## BUB3 (Mitotic checkpoint protein BUB3) in Homo sapiens (entries 1 to 270 of 1082)

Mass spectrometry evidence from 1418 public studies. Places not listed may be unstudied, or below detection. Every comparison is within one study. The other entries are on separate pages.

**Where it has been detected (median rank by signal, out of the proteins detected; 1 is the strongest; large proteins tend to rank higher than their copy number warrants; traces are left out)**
• SW1463 cells: #210 of 8600 (1 study)
• Flp-In T-REx 293 cells: #230 of 8300 (1 study)
• medulloblastoma tumor: #260 of 8300 (1 study)
• Merkel cell carcinoma xenograft tumor (Homo sapiens with Mus musculus): #320 of 11000 (1 study)
• Flp-In 293 cells: #270 of 7700 (1 study)
• telencephalic organoids: #250 of 5900 (1 study)
• HEK293 Flp-In cells: #330 of 8400 (1 study)
• PSN1 cells: #340 of 8900 (1 study)
• 1321N1 cells: #380 of 11000 (1 study)
• LX-2 cells: #320 of 7300 (2 studies, 200 to 440)
• neural stem cells: #350 of 8400 (2 studies, 280 to 420)
• NCI-H23 cells: #280 of 5400 (2 studies, 210 to 360)
• mammary xenograft tumor (Homo sapiens with Mus musculus): #360 of 8100 (1 study)
• medulloblastoma: #370 of 7700 (2 studies, 240 to 500)
• neurons: #320 of 5800 (1 study)
• EA.hy926 cells: #380 of 7900 (2 studies, 350 to 410)
• double-positive cells: #340 of 5800 (1 study)
• LP-1 cells: #400 of 8100 (1 study)
• cortical plate: #240 of 2600 (1 study)
• hematopoietic stem cells: #280 of 3500 (1 study)
• stem cell-derived cardiomyocyte aggregates: #320 of 4000 (1 study)
• OPM-2 cells: #460 of 8100 (1 study)
• D283 Med cells: #500 of 9600 (1 study)
• KM12SM cells: #430 of 6700 (1 study)
• T-REx-293 cells: #440 of 7100 (2 studies, 370 to 510)
• IMR-90 cells: #460 of 7500 (1 study)
• KM12C cells: #440 of 6800 (1 study)
• ventricular zone: #270 of 2600 (1 study)
• A431 cells: #420 of 6200 (4 studies, 280 to 740)
• SK-MEL-2 cells: #440 of 6600 (1 study)
• imBMEP-A cells: #320 of 3500 (1 study)
• HPB-ALL cells: #310 of 3200 (1 study)
• KARPAS-45 cells: #320 of 3400 (1 study)
• prostate cancer cells: #460 of 7100 (3 studies, 440 to 660)
• skin tumor: #450 of 6500 (1 study)
• AC16 cells: #460 of 6500 (2 studies, 440 to 480)
• A375R cells: #440 of 5600 (1 study)
• EGI-1 cells: #460 of 5800 (1 study)
• LPS141 cells: #490 of 6600 (1 study)
• colon cancer cells: #480 of 6100 (1 study)
• KM12L4a cells: #460 of 5600 (1 study)
• Jurkat cells: #470 of 5900 (18 studies, middle half 420 to 620)
• HEK293T cells (Homo sapiens with Severe acute respiratory syndrome coronavirus 2): #440 of 5200 (1 study)
• NCI-H660 cells: #600 of 9500 (1 study)
• lymphoma cell lines: #600 of 9100 (1 study)
• CCRF-CEM cells: #380 of 3600 (1 study)
• RS4;11 cells: #480 of 5800 (1 study)
• MD55A3 cells: #560 of 7700 (1 study)
• KM12 cells: #470 of 5500 (2 studies, 310 to 630)
• SCaBER cells: #480 of 5400 (1 study)
• OECM-1 cells: #530 of 6700 (1 study)
• ALL-SIL cells: #370 of 3300 (1 study)
• trophectoderm-like cells: #610 of 8600 (1 study)
• OMM2.3 cells: #380 of 3300 (1 study)
• HAP1 cells: #560 of 7000 (12 studies, middle half 460 to 700)
• LUHMES cells: #460 of 4700 (2 studies, 340 to 580)
• AML blasts: #510 of 5800 (2 studies, 260 to 760)
• pluripotent stem cells: #510 of 5600 (1 study)
• embryonic stem cells: #570 of 7100 (6 studies, 460 to 1300)
• 293T cells (Homo sapiens with Severe acute respiratory syndrome coronavirus 2): #600 of 7600 (1 study)
• H460 cells: #470 of 4800 (2 studies, 380 to 560)
• MV4-11 cells: #550 of 6300 (6 studies, 390 to 690)
• SCC13 cells: #460 of 4400 (1 study)
• HEK293A cells: #460 of 4400 (1 study)
• placental villi (Homo sapiens with Zika virus): #390 of 3200 (1 study)
• AC16 cells (Homo sapiens with Severe acute respiratory syndrome coronavirus 2): #460 of 4400 (1 study)
• induced pluripotent stem cells: #580 of 7000 (20 studies, middle half 430 to 690)
• SUP-T1 cells: #360 of 2700 (2 studies, 300 to 420)
• DU145 cells: #550 of 6200 (2 studies, 510 to 590)
• HSB-2 cells: #400 of 3300 (1 study)
• P12-ICHIKAWA cells: #400 of 3300 (1 study)
• LS1034 cells: #620 of 7900 (1 study)
• SU-DIPGXIII cells: #360 of 2600 (1 study)
• LM3 cells: #510 of 5300 (1 study)
• SW480 cells: #570 of 6500 (9 studies, middle half 350 to 620)
• PEER cells: #410 of 3400 (1 study)
• MOLT-16 cells: #410 of 3400 (1 study)
• iPSC-derived dopaminergic neurons: #670 of 8800 (1 study)
• SK-N-BE(2) cells: #590 of 6600 (2 studies, 480 to 690)
• cultured cancer cells: #670 of 8300 (1 study)
• LOUCY cells: #440 of 3600 (1 study)
• HEK293 cells: #540 of 5400 (53 studies, middle half 430 to 650)
• osteosarcoma cells: #620 of 7100 (1 study)
• MOLT-4 cells: #550 of 5600 (2 studies, 470 to 640)
• giant cell tumor of bone cells: #630 of 7000 (1 study)
• RKO cells: #540 of 5200 (9 studies, middle half 470 to 570)
• UT-7 cells: #580 of 5900 (1 study)
• KG-1a cells: #590 of 6000 (1 study)
• 293T cells: #560 of 5400 (2 studies, 510 to 610)
• MFM223 and MDA-MB-231 cells: #640 of 6900 (1 study)
• SD-1 cells: #580 of 5700 (1 study)
• HEL cells: #570 of 5500 (1 study)
• iPSC-derived cardiomyocyte differentiation culture: #510 of 4400 (1 study)
• OCI-AML5 cells: #590 of 5900 (1 study)
• K562 cells: #590 of 5900 (24 studies, middle half 500 to 720)
• GSC456 glioblastoma stem cells: #640 of 7000 (1 study)
• LS180 cells: #800 of 11000 (1 study)
• H9 embryonic stem cells: #520 of 4600 (1 study)
• HMC3 cells: #690 of 8100 (2 studies, 640 to 740)
• HSC-6 cells: #440 of 3200 (1 study)
• QBI-293 cells: #650 of 7000 (1 study)
• SW620 cells: #550 of 5000 (6 studies, 370 to 740)
• SCC61 cells: #450 of 3300 (1 study)
• MDA-MB-435 cells: #350 of 2000 (1 study)
• iPSC-derived neurons: #640 of 6800 (6 studies, 260 to 1200)
• Ewing sarcoma cells: #670 of 7300 (1 study)
• A2780 cells: #610 of 6100 (4 studies, 540 to 760)
• OCI-AML2 cells: #570 of 5200 (2 studies, 490 to 650)
• embryoid bodies: #670 of 7200 (1 study)
• SW1990 cells: #660 of 7000 (1 study)
• OV81.2 cells: #670 of 7200 (1 study)
• placental villi: #450 of 3200 (1 study)
• ML-2 cells: #610 of 5800 (1 study)
• SK-MEL-147 cells: #710 of 8000 (1 study)
• T2 cells: #550 of 4700 (1 study)
• Ewing sarcoma xenograft tumors (Homo sapiens with Mus musculus): #600 of 5600 (1 study)
• chronic lymphocytic leukemia cells: #500 of 3800 (3 studies, 470 to 580)
• pancreatic cancer cells: #640 of 6300 (3 studies, 200 to 980)
• KYSE-270 cells: #730 of 8300 (1 study)
• neural stem cell spheroids: #420 of 2600 (1 study)
• Calu-3 cells: #700 of 7400 (2 studies, 670 to 730)
• peripheral blood leukocytes: #520 of 4100 (1 study)
• SH-SY5Y cells: #690 of 7100 (16 studies, middle half 520 to 890)
• cardiac organoids: #600 of 5200 (2 studies, 29 to 1200)
• hESC-derived organoids: #700 of 7200 (1 study)
• cervical squamous cell carcinoma cells: #660 of 6300 (1 study)
• SW480 and SW620 cells: #500 of 3700 (1 study)
• A549-ACE2 cells (Homo sapiens with Severe acute respiratory syndrome-related coronavirus): #630 of 5700 (1 study)
• glioma stem cells: #700 of 7000 (3 studies, 650 to 1200)
• KG-1 cells: #650 of 6000 (1 study)
• gastric cancer cell lines: #720 of 7500 (1 study)
• ACHN cells: #490 of 3400 (1 study)
• HEK293T cells: #600 of 5100 (48 studies, middle half 470 to 760)
• SaOS-2 cells: #620 of 5400 (2 studies, 390 to 840)
• SCC-25 cells: #480 of 3300 (1 study)
• A1847 cells: #560 of 4400 (1 study)
• A549-ACE2 cells: #640 of 5700 (3 studies, 560 to 760)
• AML cells: #650 of 5800 (4 studies, 410 to 1100)
• CD8+ CAR-T cells: #680 of 6400 (1 study)
• Caco-2 cells (Homo sapiens with Severe acute respiratory syndrome coronavirus 2): #610 of 5100 (4 studies, 480 to 1600)
• HCT116 cells: #610 of 5100 (34 studies, middle half 510 to 790)
• Huh7 cells: #720 of 7000 (12 studies, middle half 570 to 970)
• JHOC-5 cells: #710 of 6900 (2 studies, 560 to 860)
• WPMY-1 cells: #470 of 3100 (1 study)
• A375 cells: #650 of 5800 (15 studies, middle half 550 to 740)
• SU.86.86 cells: #760 of 7900 (1 study)
• peripheral blood AML blasts: #640 of 5500 (1 study)
• SK-N-BE(2) cells (Homo sapiens with Human alphaherpesvirus 3): #640 of 5600 (1 study)
• BLM cells: #760 of 7700 (1 study)
• internal thoracic artery endothelial cells: #470 of 3000 (1 study)
• NT2-D1 cells: #600 of 4800 (1 study)
• hCMEC/D3 cells: #640 of 5500 (2 studies, 500 to 790)
• IMR-32 cells: #490 of 3200 (1 study)
• MelJuSo cells: #620 of 5000 (2 studies, 610 to 630)
• Mono-Mac-6 cells: #680 of 6000 (1 study)
• CD34+ hematopoietic stem/progenitor cells: #730 of 7000 (1 study)
• SEM cells: #790 of 8100 (1 study)
• B cells: #470 of 2900 (3 studies, 340 to 930)
• neural progenitor cells: #560 of 4000 (6 studies, 280 to 1100)
• THP-1 cells (Homo sapiens with Semliki Forest virus): #620 of 4900 (1 study)
• low-density neutrophils: #500 of 3200 (1 study)
• naive B cells: #510 of 3300 (2 studies, 330 to 690)
• pancreatic cancer cell lines: #530 of 3500 (1 study)
• Caki-2 cells: #510 of 3300 (1 study)
• SKM-1 cells: #690 of 6000 (1 study)
• DKFZ-BT40 cells: #670 of 5600 (1 study)
• iPSC-derived midbrain progenitor cells: #730 of 6700 (1 study)
• U251 cells: #660 of 5400 (3 studies, 390 to 830)
• peripheral blood leukemia cells: #680 of 5600 (3 studies, 620 to 710)
• PLB-985 cells: #690 of 5900 (1 study)
• DKFZ-BT66 cells: #680 of 5700 (1 study)
• BJ-5ta cells: #730 of 6400 (1 study)
• EOL-1 cells: #700 of 5900 (1 study)
• induced neurons: #700 of 5900 (5 studies, 580 to 1100)
• urothelial cells: #790 of 7500 (1 study)
• mobilized peripheral blood CD34+ cells: #830 of 8300 (1 study)
• NB4 cells: #640 of 4900 (2 studies, 610 to 670)
• SIG-M5 cells: #700 of 5800 (1 study)
• HMy2.C1R cells: #800 of 7700 (1 study)
• HT-1080 cells: #650 of 5000 (5 studies, 540 to 1000)
• thymus: #510 of 3100 (1 study)
• H1299 cells: #780 of 7300 (3 studies, 570 to 1300)
• breast cell lines: #440 of 2300 (1 study)
• gastric tumor tissue immune cells: #370 of 1600 (1 study)
• VCaP cells: #730 of 6300 (2 studies, 570 to 880)
• ES-2 cells: #640 of 4800 (1 study)
• iPS cells: #530 of 3400 (5 studies, 330 to 770)
• SK-N-BE(2)-C cells: #630 of 4700 (1 study)
• memory T cells: #690 of 5500 (1 study)
• SW48 cells: #540 of 3400 (1 study)
• HL-60 cells: #630 of 4600 (6 studies, 190 to 820)
• urothelial cells (Homo sapiens with BK polyomavirus): #800 of 7500 (1 study)
• 1411H cells: #420 of 2100 (1 study)
• NCI-H2030 cells: #700 of 5600 (2 studies, 670 to 730)
• rectal cancer: #590 of 4000 (1 study)
• ERα-CALUX cells: #640 of 4700 (1 study)
• THP-1 cells: #620 of 4400 (20 studies, middle half 500 to 780)
• naive T cells: #690 of 5400 (1 study)
• RD cells: #830 of 7700 (2 studies, 690 to 970)
• ME-1 cells: #720 of 5800 (1 study)
• activated CD4+ T cells: #550 of 3400 (1 study)
• tumor: #750 of 6200 (1 study)
• A549-ACE2 cells (Homo sapiens with Severe acute respiratory syndrome coronavirus 2): #720 of 5700 (3 studies, 620 to 800)
• pancreatic stroma: #430 of 2000 (1 study)
• leukemic stem/progenitor cells: #840 of 7800 (1 study)
• MOLM-13 cells: #670 of 4800 (4 studies, 520 to 870)
• MM6 cells: #740 of 5900 (1 study)
• 451Lu cells: #600 of 4000 (1 study)
• WM239A cells: #810 of 7200 (1 study)
• CD4+ CAR-T cells: #690 of 5100 (1 study)
• DAOY cells: #740 of 5900 (2 studies, 540 to 950)
• LS174T cells: #660 of 4700 (2 studies, 630 to 700)
• iPSC-derived podocytes: #560 of 3400 (1 study)
• BE(2)-C cells: #710 of 5400 (2 studies, 660 to 770)
• A549 cells (Homo sapiens with Influenza A virus): #810 of 7100 (4 studies, 540 to 960)
• C-28/I2 cells: #600 of 3800 (1 study)
• HUVEC-CS cells: #750 of 5900 (1 study)
• MIA PaCa-2 cells: #690 of 5100 (13 studies, middle half 590 to 820)
• Panc-1 cells: #710 of 5300 (7 studies, 370 to 950)
• peripheral blood mononuclear cells: #750 of 5900 (5 studies, 300 to 1400)
• jejunal enteroids: #800 of 6700 (1 study)
• RMG-1 cells: #500 of 2500 (1 study)
• ECRF24 cells: #570 of 3300 (1 study)
• HK-2 cells (Homo sapiens with Severe acute respiratory syndrome coronavirus 2): #650 of 4300 (1 study)
• CD4+ T cells: #710 of 5200 (4 studies, 630 to 850)
• HT-29 cells: #840 of 7100 (6 studies, 460 to 1100)
• glioblastoma cells: #700 of 5000 (6 studies, 380 to 1400)
• OE33 cells: #670 of 4600 (2 studies, 450 to 900)
• MNT-1 cells: #750 of 5800 (2 studies, 630 to 880)
• JeKo-1 cells: #740 of 5500 (1 study)
• liver sinusoidal endothelial cells: #830 of 6800 (1 study)
• HMEC-1 cells: #580 of 3300 (1 study)
• SNU-C5 cells (Homo sapiens with Escherichia coli): #960 of 9100 (1 study)
• MDA-MB-415 cells: #640 of 4000 (1 study)
• H441 cells: #880 of 7600 (3 studies, 760 to 1100)
• A431/CCKBR cells: #600 of 3500 (1 study)
• A549-hACE2 cells (Homo sapiens with Severe acute respiratory syndrome coronavirus 2): #830 of 6700 (1 study)
• A549 cells (Homo sapiens with Human adenovirus C serotype 5): #760 of 5600 (1 study)
• choroid plexus organoids: #810 of 6300 (1 study)
• cholangiocytes: #880 of 7500 (1 study)
• 143B cells: #680 of 4500 (1 study)
• induced regulatory T cells: #600 of 3500 (1 study)
• cerebral organoids: #750 of 5400 (9 studies, middle half 610 to 900)
• OCI-AML3 cells: #670 of 4300 (3 studies, 650 to 770)
• LNCaP cells: #720 of 5000 (8 studies, middle half 640 to 840)
• NCI-H1975 cells: #760 of 5500 (2 studies, 730 to 790)
• IGROV1 cells: #740 of 5200 (1 study)
• liver metastasis: #860 of 7000 (1 study)
• A549-hACE2 cells: #850 of 6700 (1 study)
• KMS-34 cells: #710 of 4700 (1 study)
• hTERT-BJ-5ta fibroblasts: #500 of 2300 (1 study)
• RPMI-8226 cells: #820 of 6200 (2 studies, 720 to 920)
• SNU-C5 cells: #930 of 8000 (1 study)
• A549 cells: #820 of 6200 (31 studies, middle half 670 to 900)
• stem cell-derived islets: #720 of 4700 (1 study)
• fibroblasts: #790 of 5700 (6 studies, 560 to 1400)
• CD34+ bone marrow cells: #670 of 4100 (1 study)
• OVCAR-3 cells: #900 of 7300 (3 studies, 760 to 970)
• T cells: #640 of 3700 (7 studies, 350 to 700)
• HaCaT cells: #660 of 3900 (7 studies, 340 to 1100)
• lentoid bodies: #980 of 8700 (1 study)
• KBM-7 cells: #920 of 7500 (1 study)
• A673 cells: #810 of 5900 (2 studies, 630 to 1000)
• hTERT RPE-1 cells: #900 of 7100 (3 studies, 520 to 1400)
• A549 cells (Homo sapiens with Severe acute respiratory syndrome coronavirus 2): #680 of 4100 (4 studies, 490 to 1600)
• HEL92.1.7 cells: #810 of 5800 (1 study)
• renal proximal tubular epithelial cells: #930 of 7500 (1 study)
• NCH82 cells: #540 of 2600 (1 study)
• NBL-S cells: #670 of 3900 (1 study)
• astrocytes (Homo sapiens with Human immunodeficiency virus 1 with Severe acute respiratory syndrome coronavirus 2): #800 of 5600 (1 study)